Glycine max LOC100803962 (UDP-glucose 6-dehydrogenase) [I1N4I6]

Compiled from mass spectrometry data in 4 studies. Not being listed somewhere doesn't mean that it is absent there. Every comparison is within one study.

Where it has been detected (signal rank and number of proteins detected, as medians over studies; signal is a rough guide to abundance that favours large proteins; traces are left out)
* root	#64 of 5500 (1 study)
* radicle	#65 of 3100 (1 study)
* leaf	#900 of 7200 (1 study)
* miso (microbial community with Glycine max)	#520 of 1200 (1 study)